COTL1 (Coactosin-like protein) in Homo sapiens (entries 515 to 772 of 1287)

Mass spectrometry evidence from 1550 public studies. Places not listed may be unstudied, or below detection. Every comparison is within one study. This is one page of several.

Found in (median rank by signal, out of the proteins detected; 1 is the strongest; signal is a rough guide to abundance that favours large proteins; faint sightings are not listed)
- olfactory neuroepithelial cells; rank 660 of 2900 (1 study)
- ReN-derived astrocytes; rank 590 of 2300 (1 study)
- internal thoracic artery endothelial cells; rank 670 of 3000 (1 study)
- temporal lobe; rank 750 of 3800 (1 study)
- urine; rank 480 of 1500 (9 studies, middle half 320 to 590)
- triple-negative breast cancer cells; rank 590 of 2300 (1 study)
- colorectal adenoma; rank 890 of 5200 (2 studies, 880 to 900)
- pancreatic tumor stroma; rank 540 of 1900 (1 study)
- urothelial tumor cells; rank 750 of 3700 (1 study)
- vitreous humor; rank 290 of 550 (2 studies, 260 to 320)
- parietal cortex; rank 760 of 3700 (1 study)
- perirhinal cortex; rank 870 of 4900 (1 study)
- bladder cancer cell lines; rank 870 of 4900 (1 study)
- alveolar type 2 epithelial cells; rank 640 of 2600 (1 study)
- lung alveoli; rank 520 of 1700 (1 study)
- A1847 cells; rank 830 of 4400 (1 study)
- A549-hACE2 cells; rank 1000 of 6700 (1 study)
- HFF-1 cells (Homo sapiens with Human betaherpesvirus 5); rank 900 of 5100 (1 study)
- A549-ACE2 cells (Homo sapiens with Severe acute respiratory syndrome coronavirus 2); rank 960 of 5700 (3 studies, 340 to 1000)
- RT-112 cells; rank 650 of 2600 (2 studies, 300 to 990)
- meninges; rank 670 of 2800 (2 studies, 490 to 850)
- craniopharyngioma; rank 930 of 5300 (1 study)
- iPSC-derived cortical neurons; rank 960 of 5500 (2 studies, 380 to 1500)
- pancreatic tumor epithelium; rank 730 of 3200 (1 study)
- trophoblast stem cells; rank 940 of 5200 (2 studies, 170 to 1700)
- frontal lobe; rank 710 of 3000 (1 study)
- LX-2 cells; rank 1100 of 7300 (2 studies, 520 to 1700)
- oral squamous cell carcinoma; rank 880 of 4600 (1 study)
- breast tumor; rank 730 of 3100 (8 studies, middle half 460 to 1200)
- mature scar; rank 490 of 1400 (1 study)
- CaOV3 cells; rank 930 of 5000 (1 study)
- OVCAR-3 cells; rank 1100 of 7300 (3 studies, 270 to 3900)
- meningioma; rank 610 of 2100 (1 study)
- hepatic stellate cells; rank 1100 of 6400 (1 study)
- BeWo b30 cells; rank 840 of 4000 (1 study)
- SK-N-BE(2) cells; rank 1100 of 6800 (2 studies, 900 to 1300)
- enteroids; rank 1100 of 6300 (1 study)
- granulosa cells; rank 840 of 4000 (4 studies, 510 to 1100)
- NUGC cells; rank 640 of 2200 (1 study)
- endothelial cells; rank 880 of 4300 (1 study)
- RMG-1 cells; rank 680 of 2500 (1 study)
- OE19 cells; rank 770 of 3200 (1 study)
- chorionic villus; rank 350 of 680 (1 study)
- medulla-derived Silk-Ovarioids; rank 330 of 580 (1 study)
- temporal cortex; rank 940 of 4800 (2 studies, 840 to 1000)
- brainstem organoids; rank 740 of 3000 (1 study)
- aqueous humor; rank 530 of 1500 (2 studies, 450 to 620)
- HPNE cells; rank 970 of 4900 (1 study)
- abdominal aorta; rank 340 of 600 (1 study)
- Mono-Mac-6 cells; rank 1100 of 6000 (1 study)
- H441 cells; rank 1200 of 7600 (3 studies, 970 to 1500)
- Patu-T cells; rank 730 of 2800 (1 study)
- bone marrow plasma cells; rank 920 of 4400 (2 studies, 650 to 1200)
- skin; rank 820 of 3400 (9 studies, middle half 730 to 1100)
- esophagus; rank 950 of 4600 (4 studies, 550 to 1300)
- SK-MEL-239 cells; rank 960 of 4700 (1 study)
- SK-N-SH cells (Homo sapiens with West Nile virus); rank 790 of 3200 (1 study)
- colorectal cancer organoids; rank 950 of 4600 (4 studies, 590 to 1700)
- patient-derived glioblastoma cells; rank 900 of 4100 (1 study)
- SK-N-SH cells (Homo sapiens with Japanese encephalitis virus); rank 800 of 3200 (1 study)
- gastric tumor stroma; rank 560 of 1500 (1 study)
- KM12L4a cells; rank 1100 of 5600 (1 study)
- upper respiratory tract swabs (Homo sapiens with Severe acute respiratory syndrome coronavirus 2); rank 490 of 1200 (1 study)
- RC-K8 cells; rank 1300 of 7800 (1 study)
- cortex-derived Silk-Ovarioids; rank 350 of 580 (1 study)
- A549-ACE2 cells; rank 1100 of 5700 (3 studies, 300 to 1100)
- CD34+ bone marrow cells; rank 930 of 4100 (1 study)
- VCaP cells; rank 1100 of 6300 (2 studies, 810 to 1500)
- lentoid bodies; rank 1400 of 8700 (1 study)
- NCI-H838 cells; rank 820 of 3100 (1 study)
- DKFZ-BT66 cells; rank 1100 of 5700 (1 study)
- glomerulus; rank 590 of 1600 (6 studies, 160 to 910)
- lung microvascular endothelial cells; rank 990 of 4600 (1 study)
- proximal tubular epithelial cells; rank 1200 of 6400 (1 study)
- dentate gyrus; rank 1000 of 4900 (1 study)
- OE33 cells; rank 990 of 4600 (2 studies, 560 to 1400)
- tubulointerstitium; rank 530 of 1300 (1 study)
- blood plasma; rank 340 of 520 (3 studies, 320 to 540)
- cerebrospinal fluid; rank 470 of 1000 (14 studies, middle half 390 to 590)
- sperm; rank 1000 of 5000 (5 studies, 450 to 2200)
- hTERT-BJ-5ta fibroblasts; rank 720 of 2300 (1 study)
- cartilage chondrocytes; rank 830 of 3100 (1 study)
- prefrontal cortex; rank 600 of 1600 (3 studies, 420 to 770)
- iPS cells; rank 870 of 3400 (5 studies, 410 to 960)
- cardiac fibroblasts; rank 850 of 3200 (2 studies, 500 to 1200)
- cerebral cortex; rank 1100 of 5500 (5 studies, 300 to 1300)
- CuFi-5 cells; rank 920 of 3700 (1 study)
- T2 cells; rank 1000 of 4700 (1 study)
- SiHa cells; rank 580 of 1400 (1 study)
- retinal pigment epithelium; rank 1300 of 7100 (1 study)
- K562 cells; rank 1200 of 6000 (20 studies, middle half 940 to 1700)
- mammary epithelial and breast cancer cell lines; rank 1000 of 4300 (1 study)
- KG-1a cells; rank 1200 of 6000 (1 study)
- DLD-1 cells; rank 1000 of 4200 (8 studies, middle half 810 to 1500)
- liver; rank 1100 of 4800 (18 studies, middle half 960 to 1300)
- glioma stem cells; rank 1400 of 8500 (2 studies, 370 to 2500)
- thoracic aorta; rank 1300 of 6800 (1 study)
- SW620 cells; rank 1100 of 5000 (6 studies, 730 to 1600)
- HBEC3-KT cells; rank 1100 of 4600 (1 study)
- choroid plexus organoids; rank 1300 of 6300 (1 study)
- colon organoids; rank 920 of 3300 (3 studies, 240 to 1200)
- glioblastoma stem cells; rank 930 of 3400 (1 study)
- QBI-293 cells; rank 1300 of 7000 (1 study)
- skin organoid epidermis; rank 1300 of 7100 (1 study)
- valve interstitial cells; rank 1400 of 7600 (1 study)
- TT cells; rank 1400 of 8100 (1 study)
- SK-N-SH cells; rank 920 of 3300 (1 study)
- breast cell lines; rank 780 of 2300 (1 study)
- dermis; rank 810 of 2500 (2 studies, 540 to 1100)
- RS4;11 cells; rank 1200 of 5800 (1 study)
- MDA-MB-436 cells; rank 660 of 1600 (1 study)
- MEL202 R625G-DEG cells; rank 1400 of 7900 (1 study)
- Huh7 cells (Homo sapiens with MERS coronavirus); rank 1300 of 6900 (1 study)
- NB1 cells; rank 1500 of 8300 (2 studies, 1100 to 1900)
- visceral adipose tissue; rank 770 of 2300 (3 studies, 720 to 800)
- cultured adipocytes; rank 1300 of 6000 (1 study)
- C1R cells; rank 770 of 2200 (1 study)
- Flp-In 293 cells; rank 1400 of 7700 (1 study)
- adrenal gland; rank 1300 of 6300 (3 studies, 830 to 3100)
- adipocytes; rank 1000 of 3700 (2 studies, 360 to 1700)
- cervical squamous cell carcinoma cells; rank 1300 of 6300 (1 study)
- tumor; rank 1300 of 6200 (1 study)
- iPSC-derived cardiac cells; rank 1400 of 6800 (1 study)
- 293T cells (Homo sapiens with Severe acute respiratory syndrome coronavirus 2); rank 1400 of 7600 (1 study)
- gastric tumor tissue; rank 640 of 1500 (1 study)
- NCI-H1568 cells; rank 1400 of 7200 (1 study)
- coronary artery; rank 500 of 880 (1 study)
- MKN45 cells; rank 830 of 2400 (1 study)
- MNT-1 cells; rank 1300 of 5800 (2 studies, 780 to 1800)
- pancreatic islets; rank 1200 of 4700 (3 studies, 1000 to 1400)
- OSU-CLL cells; rank 490 of 840 (1 study)
- Huh7 cells (Homo sapiens with Severe acute respiratory syndrome coronavirus 2); rank 1300 of 5900 (2 studies, 930 to 1700)
- Hs 766T cells; rank 840 of 2400 (2 studies, 320 to 1400)
- pancreas; rank 1200 of 4500 (5 studies, 700 to 1400)
- NCH82 cells; rank 880 of 2600 (1 study)
- T47D cells; rank 1100 of 4300 (8 studies, middle half 870 to 1800)
- follicular fluid; rank 550 of 980 (1 study)
- bile; rank 810 of 2000 (2 studies, 680 to 930)
- SD-1 cells; rank 1400 of 5700 (1 study)
- PEO1 cells; rank 1400 of 6300 (1 study)
- NIH:OVCAR-3 cells; rank 1300 of 4900 (1 study)
- stem cell-derived cerebral organoids; rank 1300 of 5600 (1 study)
- iPSC-derived cardiomyocyte differentiation culture; rank 1200 of 4400 (1 study)
- metastatic pancreatic ductal adenocarcinoma tumor; rank 1500 of 7000 (1 study)
- urothelial tumoroids; rank 1100 of 3800 (1 study)
- appendix; rank 820 of 2000 (1 study)
- metastatic tumor; rank 830 of 2100 (1 study)
- tear fluid and conjunctival cells; rank 610 of 1100 (1 study)
- pancreatic duct-like organoids; rank 1300 of 5200 (2 studies, 860 to 1800)
- HCA2 fibroblasts; rank 820 of 2000 (1 study)
- liver spheroids; rank 1400 of 5900 (1 study)
- SU.86.86 cells; rank 1700 of 7900 (1 study)
- HEK293 cells; rank 1400 of 6000 (46 studies, middle half 1100 to 2100)
- MOLT-4 cells; rank 1400 of 5600 (2 studies, 860 to 1900)
- tear fluid; rank 980 of 2700 (4 studies, 420 to 1600)
- Huh7 cells; rank 1600 of 7200 (11 studies, middle half 860 to 1800)
- prostate; rank 960 of 2500 (3 studies, 200 to 1300)
- C-28/I2 cells; rank 1200 of 3800 (1 study)
- thrombus; rank 920 of 2300 (1 study)
- MM6 cells; rank 1500 of 5900 (1 study)
- pluripotent stem cells; rank 1500 of 5600 (1 study)
- KBM-7 cells; rank 1700 of 7500 (1 study)
- acute myeloid leukemia cells; rank 1300 of 4300 (1 study)
- testis; rank 1500 of 5700 (1 study)
- HEK293A cells; rank 1300 of 4400 (1 study)
- HEK293T cells; rank 1500 of 5400 (41 studies, middle half 1100 to 2200)
- RERF-LC-KJ cells; rank 1200 of 3300 (1 study)
- thyroid gland; rank 1300 of 4000 (3 studies, 320 to 1400)
- MDA-MB-231-LM2 cells; rank 1500 of 5600 (1 study)
- epidermal keratinocytes; rank 940 of 2100 (2 studies, 260 to 1600)
- 2102Ep cells; rank 1200 of 3200 (1 study)
- SW48 cells; rank 1200 of 3400 (1 study)
- LS174T cells; rank 1400 of 4700 (2 studies, 1300 to 1500)
- H9 embryonic stem cells; rank 1400 of 4600 (1 study)
- HFE145 cells; rank 1000 of 2400 (1 study)
- OVCAR-8 cells; rank 1700 of 6300 (2 studies, 1100 to 2200)
- BE(2)-C cells; rank 1800 of 7400 (1 study)
- articular chondrocytes; rank 1300 of 4000 (2 studies, 400 to 2300)
- RD cells; rank 1900 of 7700 (2 studies, 740 to 3000)
- ileal surface epithelium; rank 690 of 1100 (1 study)
- HEK293 Flp-In cells; rank 2000 of 8400 (1 study)
- exocrine pancreas; rank 1600 of 5800 (2 studies, 1300 to 1900)
- epidermis of skin equivalent; rank 1300 of 3700 (1 study)
- paraganglioma; rank 1300 of 3500 (1 study)
- peripheral blood leukocytes; rank 1400 of 4100 (1 study)
- OCI-Ly1 cells; rank 1900 of 7900 (1 study)
- prostate cancer cells; rank 2000 of 8400 (2 studies, 1100 to 2900)
- HAP1 cells; rank 1800 of 7000 (12 studies, middle half 1400 to 2500)
- hematopoietic stem cells; rank 1300 of 3500 (1 study)
- 451Lu cells; rank 1400 of 4000 (1 study)
- SW480 and SW620 cells; rank 1400 of 3700 (1 study)
- MO3.13 cells; rank 1100 of 2600 (2 studies, 1100 to 1200)
- ERα-CALUX cells; rank 1500 of 4700 (1 study)
- OVSAHO cells; rank 1600 of 5000 (1 study)
- diffuse intrinsic pontine glioma cells; rank 1200 of 2600 (1 study)
- MFM223 and MDA-MB-231 cells; rank 1900 of 6900 (1 study)
- SNU-C5 cells (Homo sapiens with Escherichia coli); rank 2200 of 9100 (1 study)
- embryonic stem cells; rank 1900 of 7200 (5 studies, 1000 to 2800)
- HFFF-TERT fibroblasts (Homo sapiens with Human betaherpesvirus 5); rank 1900 of 7000 (2 studies, 610 to 3200)
- 293T cells; rank 1700 of 5400 (2 studies, 1600 to 1700)
- NUGC-4 cells; rank 1100 of 2300 (1 study)
- HSC-6 cells; rank 1300 of 3200 (1 study)
- 22Rv1 cells; rank 1600 of 5100 (5 studies, 1500 to 3200)
- HepG2 cells; rank 1800 of 6200 (17 studies, middle half 1000 to 2300)
- MCF-7 cells; rank 1500 of 4400 (26 studies, middle half 1300 to 1800)
- stem cell-derived cardiomyocyte aggregates; rank 1500 of 4000 (1 study)
- EA.hy926 cells; rank 2100 of 7900 (2 studies, 260 to 3900)
- AMO-1 cells; rank 1500 of 3900 (2 studies, 920 to 2000)
- epithelium overlying fibroblastic foci; rank 1200 of 2500 (1 study)
- outer annulus fibrosus; rank 920 of 1500 (1 study)
- SK-BR-3 cells; rank 1800 of 5600 (3 studies, 1600 to 3600)
- placental villi; rank 1400 of 3200 (1 study)
- SNU-C5 cells; rank 2100 of 8000 (1 study)
- stratum corneum; rank 1400 of 3500 (1 study)
- iPSC-derived cardioids; rank 1600 of 4600 (1 study)
- mitral valve; rank 1300 of 3000 (1 study)
- cortical plate; rank 1200 of 2600 (1 study)
- amygdala; rank 1000 of 1700 (1 study)
- QH cells; rank 1400 of 3500 (1 study)
- MDA-MB-415 cells; rank 1500 of 4000 (1 study)
- jejunal enteroids; rank 2000 of 6700 (1 study)
- BEAS-2B cells; rank 1800 of 5100 (2 studies, 540 to 3000)
- myospheres; rank 1200 of 2500 (1 study)
- BT-474 cells; rank 1900 of 6100 (3 studies, 1000 to 2600)
- bile duct; rank 1300 of 2800 (2 studies, 380 to 2200)
- Expi293F cells; rank 1500 of 3400 (1 study)
- GP2d cells; rank 2000 of 6200 (1 study)
- UPMM2 cells; rank 1400 of 3000 (1 study)
- premotor cortex; rank 1500 of 3700 (1 study)
- trophectoderm stem cells; rank 1400 of 3000 (1 study)
- hepatocytes; rank 1600 of 3900 (2 studies, 1300 to 1800)
- honeycomb cyst airway; rank 1500 of 3500 (1 study)
- placental villi (Homo sapiens with Zika virus); rank 1500 of 3200 (1 study)
- BPH1 cells; rank 1000 of 1600 (1 study)
- H1944 cells; rank 1300 of 2700 (1 study)
- right ventricle myocardium; rank 1300 of 2600 (1 study)
- MDA-MB-435 cells; rank 1200 of 2000 (1 study)
- patient-derived tumoroids; rank 2100 of 6600 (1 study)
- MCF7 and T47D cells; rank 2300 of 7400 (1 study)
- transplanted colon organoids; rank 1800 of 4700 (1 study)
- KM12 cells; rank 2000 of 5500 (2 studies, 1800 to 2200)
- Ramos cells; rank 1800 of 4300 (4 studies, 340 to 3500)
- seminal vesicle; rank 1200 of 1800 (1 study)
- trigeminal ganglion; rank 1300 of 2300 (1 study)
- fibroblasts (Homo sapiens with Human betaherpesvirus 5); rank 2300 of 6900 (1 study)
- bone marrow stromal stem cells; rank 1700 of 3700 (1 study)
- cardiac microtissue; rank 1600 of 3300 (1 study)
- SW1710 cells; rank 1400 of 2500 (1 study)
- left ventricle myocardium; rank 1500 of 2700 (1 study)
- A673 cells; rank 2200 of 5900 (2 studies, 2100 to 2300)
- LNCaP-abl cells; rank 1200 of 1900 (1 study)
- 1BR3-hTERT cells; rank 2500 of 7400 (1 study)
- oocytes; rank 1300 of 1900 (1 study)
- Ewing sarcoma xenograft tumors (Homo sapiens with Mus musculus); rank 2200 of 5600 (1 study)
- CCRF-CEM cells; rank 1800 of 3600 (1 study)
- esophageal epithelium; rank 1500 of 2500 (1 study)
- RD cells (Homo sapiens with Enterovirus A71); rank 1600 of 2600 (1 study)
- OV81.2 cells; rank 2600 of 7200 (1 study)